Protein composition of mouse liver across ages [1-241 of 5081]

Livers from mice of different ages were homogenized and digested, and the peptides were labelled with isobaric tags for quantitative proteomics. The data come from a study of carboxymethyllysine, an advanced glycation end product that accumulates on proteins with age, and these organ profiles provide the aging tissue context. Here all age groups are pooled to describe what the liver contains.

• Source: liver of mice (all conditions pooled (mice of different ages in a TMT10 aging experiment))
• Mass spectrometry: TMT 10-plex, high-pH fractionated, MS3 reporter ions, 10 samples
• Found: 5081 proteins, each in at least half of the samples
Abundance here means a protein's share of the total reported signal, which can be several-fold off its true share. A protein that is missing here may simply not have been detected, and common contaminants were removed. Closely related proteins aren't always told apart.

Symbol,Accession,Description,Abundance (%)
Cps1,Q8C196,"Carbamoyl-phosphate synthase [ammonia], mitochondrial",3.7
Fabp1,P12710,"Fatty acid-binding protein, liver",1.1
Bhmt,O35490,Betaine--homocysteine S-methyltransferase 1,1.1
Ass1,P16460,Argininosuccinate synthase,0.96
Ahcy,P50247,Adenosylhomocysteinase,0.84
Hbb-b1,P02088,Hemoglobin subunit beta-1,0.81
Aldh1l1,Q8R0Y6,Cytosolic 10-formyltetrahydrofolate dehydrogenase,0.74
P4hb,P09103,Protein disulfide-isomerase,0.72
Actb/Actg1,P60710,"Actin, cytoplasmic 1",0.68
Alb,P07724,Albumin,0.65
Atp5f1a,Q03265,"ATP synthase F(1) complex subunit alpha, mitochondrial",0.64
Aldob,Q91Y97,Fructose-bisphosphate aldolase B,0.6
Hspd1,P63038,"60 kDa heat shock protein, mitochondrial",0.59
Arg1,Q61176,Arginase-1,0.55
Pygl,Q9ET01,"Glycogen phosphorylase, liver form",0.54
Fasn,P19096,Fatty acid synthase,0.54
Scp2,P32020,Sterol carrier protein 2,0.52
Ca3,P16015,Carbonic anhydrase 3,0.52
Atp5f1b,P56480,"ATP synthase F(1) complex catalytic subunit beta, mitochondrial",0.51
Hspa5,P20029,Endoplasmic reticulum chaperone BiP,0.51
Uox,P25688,Uricase,0.49
Cat,P24270,Catalase,0.48
Gapdh,P16858,Glyceraldehyde-3-phosphate dehydrogenase,0.47
Selenbp2/Selenbp1,Q63836,Selenium-binding protein 2,0.45
Hspa8,P63017,Heat shock cognate 71 kDa protein,0.45
Gstm1,P10649,Glutathione S-transferase Mu 1,0.42
Pgk1,P09411,Phosphoglycerate kinase 1,0.41
Ldha,P06151,L-lactate dehydrogenase A chain,0.41
Prdx1,P35700,Peroxiredoxin-1,0.4
Asl,Q91YI0,Argininosuccinate lyase,0.4
Aldh2,P47738,"Aldehyde dehydrogenase, mitochondrial",0.4
Acaa2,Q8BWT1,"3-ketoacyl-CoA thiolase, mitochondrial",0.39
Vcp,Q01853,Transitional endoplasmic reticulum ATPase,0.37
Idh1,O88844,Isocitrate dehydrogenase [NADP] cytoplasmic,0.36
Etfa,Q99LC5,"Electron transfer flavoprotein subunit alpha, mitochondrial",0.35
Krt8,P11679,"Keratin, type II cytoskeletal 8",0.35
Hba,P01942,Hemoglobin subunit alpha,0.35
Sod1,P08228,Superoxide dismutase [Cu-Zn],0.33
Eef1a1,P10126,Elongation factor 1-alpha 1,0.33
Pc,Q05920,"Pyruvate carboxylase, mitochondrial",0.33
Eno1,P17182,Alpha-enolase,0.33
Hpd,P49429,4-hydroxyphenylpyruvate dioxygenase,0.33
Hadha,Q8BMS1,"Trifunctional enzyme subunit alpha, mitochondrial",0.32
Adh1,P00329,Alcohol dehydrogenase 1,0.32
Myh9,Q8VDD5,Myosin-9,0.32
Acox1,Q9R0H0,Peroxisomal acyl-coenzyme A oxidase 1,0.31
Fbp1,Q9QXD6,"Fructose-1,6-bisphosphatase 1",0.3
Otc,P11725,"Ornithine transcarbamylase, mitochondrial",0.29
Hsp90aa1/Hsp90ab1,P07901,Heat shock protein HSP 90-alpha,0.29
Eef2,P58252,Elongation factor 2,0.28
Adk,P55264,Adenosine kinase,0.28
Ephx2,P34914,Bifunctional epoxide hydrolase 2,0.28
Ftcd,Q91XD4,Formimidoyltransferase-cyclodeaminase,0.28
Aldh1a7/Aldh1a1,O35945,"Aldehyde dehydrogenase, cytosolic 1",0.28
Hspa9,P38647,"Stress-70 protein, mitochondrial",0.28
Mup17/Mup2,B5X0G2,Major urinary protein 17,0.28
Ces1d,Q8VCT4,Carboxylesterase 1D,0.27
Pdia3,P27773,Protein disulfide-isomerase A3,0.27
Aldh4a1,Q8CHT0,"Delta-1-pyrroline-5-carboxylate dehydrogenase, mitochondrial",0.27
Sord,Q64442,Sorbitol dehydrogenase,0.27
Acsl1,P41216,Long-chain-fatty-acid--CoA ligase 1,0.27
Aldh6a1,Q9EQ20,"Methylmalonate-semialdehyde/malonate-semialdehyde dehydrogenase [acylating], mitochondrial",0.27
Prdx6,O08709,Peroxiredoxin-6,0.26
Gsta3,P30115,Glutathione S-transferase A3,0.26
Akr1c6,P70694,Estradiol 17 beta-dehydrogenase 5,0.26
Mthfd1,Q922D8,"C-1-tetrahydrofolate synthase, cytoplasmic",0.25
Hsp90b1,P08113,Endoplasmin,0.25
Glud1,P26443,"Glutamate dehydrogenase 1, mitochondrial",0.25
Got2,P05202,"Aspartate aminotransferase, mitochondrial",0.25
Mat1a/Mat2a,Q91X83,S-adenosylmethionine synthase isoform type-1,0.25
Aldh8a1,Q8BH00,2-aminomuconic semialdehyde dehydrogenase,0.24
Pdia4,P08003,Protein disulfide-isomerase A4,0.24
Rrbp1,Q99PL5,Ribosome-binding protein 1,0.24
Tf,Q921I1,Serotransferrin,0.24
Ces1f,Q91WU0,Carboxylesterase 1F,0.24
Acly,Q91V92,ATP-citrate synthase,0.23
Gstp2/Gstp1,P46425,Glutathione S-transferase P 2,0.23
Mdh2,P08249,"Malate dehydrogenase, mitochondrial",0.23
Actn4,P57780,Alpha-actinin-4,0.22
Sardh,Q99LB7,"Sarcosine dehydrogenase, mitochondrial",0.22
Gstp1,P19157,Glutathione S-transferase P 1,0.22
Hsp90ab1,P11499,Heat shock protein HSP 90-beta,0.22
Tkfc,Q8VC30,Triokinase/FMN cyclase,0.21
Mdh1,P14152,"Malate dehydrogenase, cytoplasmic",0.21
Aldh1a1,P24549,Aldehyde dehydrogenase 1A1,0.21
Dmgdh,Q9DBT9,"Dimethylglycine dehydrogenase, mitochondrial",0.2
Sptan1,P16546,"Spectrin alpha chain, non-erythrocytic 1",0.2
Slc27a2,O35488,Long-chain fatty acid transport protein 2,0.2
Gpd1,P13707,"Glycerol-3-phosphate dehydrogenase [NAD(+)], cytoplasmic",0.2
Prdx5,P99029,"Peroxiredoxin-5, mitochondrial",0.2
Gnmt,Q9QXF8,Glycine N-methyltransferase,0.2
Aass,Q99K67,"Alpha-aminoadipic semialdehyde synthase, mitochondrial",0.19
Cltc,Q68FD5,Clathrin heavy chain 1,0.19
Acadvl,P50544,"Very long-chain specific acyl-CoA dehydrogenase, mitochondrial",0.19
Hmgcs2,P54869,"Hydroxymethylglutaryl-CoA synthase, mitochondrial",0.19
Ugt1a1/Ugt2b17/Ugt1a7/…,Q63886,UDP-glucuronosyltransferase 1A1,0.19
Acat1,Q8QZT1,"Acetyl-CoA acetyltransferase, mitochondrial",0.19
Mttp,O08601,Microsomal triglyceride transfer protein large subunit,0.19
Krt18,P05784,"Keratin, type I cytoskeletal 18",0.19
Acsm1,Q91VA0,"Acyl-coenzyme A synthetase ACSM1, mitochondrial",0.19
Atp5f1c,Q91VR2,"ATP synthase F(1) complex subunit gamma, mitochondrial",0.19
Cyp3a11,Q64459,Cytochrome P450 3A11,0.19
Tkt,P40142,Transketolase,0.19
Tpi1,P17751,Triosephosphate isomerase,0.19
Gstz1,Q9WVL0,Maleylacetoacetate isomerase,0.18
Hdlbp,Q8VDJ3,Vigilin,0.18
Haao,Q78JT3,"3-hydroxyanthranilate 3,4-dioxygenase",0.18
Me1,P06801,NADP-dependent malic enzyme,0.18
Etfb,Q9DCW4,Electron transfer flavoprotein subunit beta,0.18
Aox3,G3X982,Aldehyde oxidase 3,0.18
Acsf2,Q8VCW8,"Medium-chain acyl-CoA ligase ACSF2, mitochondrial",0.18
C3,P01027,Complement C3,0.18
Aco1,P28271,Cytoplasmic aconitate hydratase,0.18
Ppia,P17742,Peptidyl-prolyl cis-trans isomerase A,0.17
Anxa6,P14824,Annexin A6,0.17
Ugp2,Q91ZJ5,UTP--glucose-1-phosphate uridylyltransferase,0.17
Fah,P35505,Fumarylacetoacetase,0.17
Pgm1,Q9D0F9,Phosphoglucomutase-1,0.17
Ppa1,Q9D819,Inorganic pyrophosphatase,0.17
Lap3,Q9CPY7,Cytosol aminopeptidase,0.17
Slc25a5,P51881,ADP/ATP translocase 2,0.16
Suclg2,Q9Z2I8,"Succinate--CoA ligase [GDP-forming] subunit beta, mitochondrial",0.16
Pklr,P53657,Pyruvate kinase PKLR,0.16
Fh,P97807,"Fumarate hydratase, mitochondrial",0.16
Slc25a13,Q9QXX4,"Electrogenic aspartate/glutamate antiporter SLC25A13, mitochondrial",0.16
Hadhb,Q99JY0,"Trifunctional enzyme subunit beta, mitochondrial",0.15
Aco2,Q99KI0,"Aconitate hydratase, mitochondrial",0.15
Fdps,Q920E5,Farnesyl pyrophosphate synthase,0.15
Rps2,P25444,Small ribosomal subunit protein uS5,0.15
Apoa1,Q00623,Apolipoprotein A-I,0.15
Taldo1,Q93092,Transaldolase,0.15
Aldh9a1,Q9JLJ2,4-trimethylaminobutyraldehyde dehydrogenase,0.15
Aldh7a1,Q9DBF1,Alpha-aminoadipic semialdehyde dehydrogenase,0.15
Mug1/Mug2,P28665,Murinoglobulin-1,0.15
H2bc7,P10853,Histone H2B type 1-F/J/L,0.14
Acadl,P51174,"Long-chain specific acyl-CoA dehydrogenase, mitochondrial",0.14
Acsl5,Q8JZR0,Long-chain-fatty-acid--CoA ligase 5,0.14
Sod2,P09671,"Superoxide dismutase [Mn], mitochondrial",0.14
Ivd,Q9JHI5,"Isovaleryl-CoA dehydrogenase, mitochondrial",0.14
Nme2/Nme1,Q01768,Nucleoside diphosphate kinase B,0.14
Calr,P14211,Calreticulin,0.14
Iqgap2,Q3UQ44,Ras GTPase-activating-like protein IQGAP2,0.14
Fmo5,P97872,Flavin-containing monooxygenase 5,0.14
Akr1a1,Q9JII6,Aldo-keto reductase family 1 member A1,0.14
Gpi,P06745,Glucose-6-phosphate isomerase,0.14
Cycs,P62897,"Cytochrome c, somatic",0.14
Hsd17b4,P51660,Peroxisomal multifunctional enzyme type 2,0.14
H4c1,P62806,Histone H4,0.14
Anxa5,P48036,Annexin A5,0.13
Abcd3,P55096,ATP-binding cassette sub-family D member 3,0.13
Cyp2e1,Q05421,Cytochrome P450 2E1,0.13
Dpyd,Q8CHR6,Dihydropyrimidine dehydrogenase [NADP(+)],0.13
Gpx1,P11352,Glutathione peroxidase 1,0.13
Prdx2,Q61171,Peroxiredoxin-2,0.13
Glul,P15105,Glutamine synthetase,0.13
Cad/Cps1,B2RQC6,Multifunctional protein CAD,0.13
Ak2,Q9WTP6,"Adenylate kinase 2, mitochondrial",0.13
Ephx1,Q9D379,Epoxide hydrolase 1,0.13
Pzp,Q61838,Pregnancy zone protein,0.13
Pah,P16331,Phenylalanine-4-hydroxylase,0.13
Uroc1,Q8VC12,Urocanate hydratase,0.12
Etfdh,Q921G7,"Electron transfer flavoprotein-ubiquinone oxidoreductase, mitochondrial",0.12
Tufm,Q8BFR5,"Elongation factor Tu, mitochondrial",0.12
Rdx,P26043,Radixin,0.12
Snd1,Q78PY7,Staphylococcal nuclease domain-containing protein 1,0.12
Pfn1,P62962,Profilin-1,0.12
Gsta1/Gsta4/Gsta3,P13745,Glutathione S-transferase A1,0.12
Rpn2,Q9DBG6,Dolichyl-diphosphooligosaccharide--protein glycosyltransferase subunit 2,0.12
Hal,P35492,Histidine ammonia-lyase,0.12
Ywhae,P62259,14-3-3 protein epsilon,0.12
Atp1a1/Atp1a3,Q8VDN2,Sodium/potassium-transporting ATPase subunit alpha-1,0.12
Echs1,Q8BH95,"Enoyl-CoA hydratase, mitochondrial",0.12
Acads,Q07417,"Short-chain specific acyl-CoA dehydrogenase, mitochondrial",0.12
Ces1,Q8VCC2,Liver carboxylesterase 1,0.12
Cyp2f2,P33267,Cytochrome P450 2F2,0.12
Ugt2b17,P17717,UDP-glucuronosyltransferase 2B17,0.11
Oat,P29758,"Ornithine aminotransferase, mitochondrial",0.11
Adh5,P28474,Alcohol dehydrogenase class-3,0.11
Sucla2,Q9Z2I9,"Succinate--CoA ligase [ADP-forming] subunit beta, mitochondrial",0.11
Hspe1,Q64433,"10 kDa heat shock protein, mitochondrial",0.11
Uqcrc2,Q9DB77,"Cytochrome b-c1 complex subunit 2, mitochondrial",0.11
Idh2,P54071,"Isocitrate dehydrogenase [NADP], mitochondrial",0.11
Cyb5a,P56395,Cytochrome b5,0.11
Pck1,Q9Z2V4,"Phosphoenolpyruvate carboxykinase, cytosolic [GTP]",0.11
Vcl,Q64727,Vinculin,0.11
Acaa1b/Acaa1a,Q8VCH0,"3-ketoacyl-CoA thiolase B, peroxisomal",0.11
Rps3,P62908,Small ribosomal subunit protein uS3,0.11
Serpina1a/Serpina1b/Serpina1e/…,P07758,Alpha-1-antitrypsin 1-1,0.11
Hsd11b1,P50172,11-beta-hydroxysteroid dehydrogenase 1,0.11
Cyp1a2,P00186,Cytochrome P450 1A2,0.11
Rps3a,P97351,Small ribosomal subunit protein eS1,0.11
Maob,Q8BW75,Amine oxidase [flavin-containing] B,0.11
Gulo,P58710,L-gulonolactone oxidase,0.11
Aars1,Q8BGQ7,"Alanine--tRNA ligase, cytoplasmic",0.11
Dbi,P31786,Acyl-CoA-binding protein,0.11
Cyp2d26,Q8CIM7,Cytochrome P450 2D26,0.11
Aifm1,Q9Z0X1,"Apoptosis-inducing factor 1, mitochondrial",0.1
Qdpr,Q8BVI4,Dihydropteridine reductase,0.1
Lcp1,Q61233,Plastin-2,0.1
Cth,Q8VCN5,Cystathionine gamma-lyase,0.1
Dync1h1,Q9JHU4,Cytoplasmic dynein 1 heavy chain 1,0.1
Eprs1,Q8CGC7,Bifunctional glutamate/proline--tRNA ligase,0.1
Suclg1,Q9WUM5,"Succinate--CoA ligase [ADP/GDP-forming] subunit alpha, mitochondrial",0.1
Glo1,Q9CPU0,Lactoylglutathione lyase,0.1
Csad,Q9DBE0,Cysteine sulfinic acid decarboxylase,0.099
Tubb2a/Tubb3/Tubb5,Q7TMM9,Tubulin beta-2A chain,0.099
Ahcyl1/Ahcyl2,Q80SW1,S-adenosylhomocysteine hydrolase-like protein 1,0.099
Hsd17b6/Rdh7,Q9R092,17-beta-hydroxysteroid dehydrogenase type 6,0.099
P62204,P62204,,0.099
Aldh3a2,P47740,Aldehyde dehydrogenase family 3 member A2,0.099
Serpina3k/Serpina3m,P07759,Serine protease inhibitor A3K,0.098
Tln1,P26039,Talin-1,0.098
Cct2,P80314,T-complex protein 1 subunit beta,0.098
Rida,P52760,2-iminobutanoate/2-iminopropanoate deaminase,0.097
Park7,Q99LX0,Parkinson disease protein 7 homolog,0.097
Kmo,Q91WN4,Kynurenine 3-monooxygenase,0.097
Rgn,Q64374,Regucalcin,0.097
Ndufs1,Q91VD9,"NADH-ubiquinone oxidoreductase 75 kDa subunit, mitochondrial",0.097
Rps7,P62082,Small ribosomal subunit protein eS7,0.096
Cct7,P80313,T-complex protein 1 subunit eta,0.096
Gatd3,Q9D172,"Glutamine amidotransferase-like class 1 domain-containing protein 3, mitochondrial",0.096
Rpl4,Q9D8E6,Large ribosomal subunit protein uL4,0.096
Rpl6,P47911,Large ribosomal subunit protein eL6,0.096
Por,P37040,NADPH--cytochrome P450 reductase,0.096
Ehhadh,Q9DBM2,Peroxisomal bifunctional enzyme,0.096
Rack1,P68040,Small ribosomal subunit protein RACK1,0.095
Uba1,Q02053,Ubiquitin-like modifier-activating enzyme 1,0.095
Mgst1,Q91VS7,Microsomal glutathione S-transferase 1,0.095
Ywhah/Ywhaq/Ywhag/…,P68510,14-3-3 protein eta,0.095
Gdi2,Q61598,Rab GDP dissociation inhibitor beta,0.095
Comt,O88587,Catechol O-methyltransferase,0.095
Uba52/Rps27a,P62984,Ubiquitin-ribosomal protein eL40 fusion protein,0.094
Hyou1,Q9JKR6,Hypoxia up-regulated protein 1,0.094
Cct8,P42932,T-complex protein 1 subunit theta,0.093
Bphl,Q8R164,Serine hydrolase BPHL,0.093
Hspa4,Q61316,Heat shock 70 kDa protein 4,0.093
Gcdh,Q60759,"Glutaryl-CoA dehydrogenase, mitochondrial",0.092
Rplp0,P14869,Large ribosomal subunit protein uL10,0.092
Atp5pd,Q9DCX2,"ATP synthase peripheral stalk subunit d, mitochondrial",0.092
Stip1,Q60864,Stress-induced-phosphoprotein 1,0.092
Dld,O08749,"Dihydrolipoyl dehydrogenase, mitochondrial",0.092

The most abundant proteins are dominated by the hepatocyte urea cycle (carbamoyl-phosphate synthase 1, argininosuccinate synthase and lyase, arginase-1, ornithine transcarbamylase), alongside methionine-cycle enzymes such as betaine–homocysteine methyltransferase and adenosylhomocysteinase. Liver-specific proteins such as liver fatty acid-binding protein, aldolase B, uricase and liver glycogen phosphorylase are also near the top. Hemoglobin chains rank high because the tissue holds blood. Values are each protein's share of the total measured signal, not absolute amounts.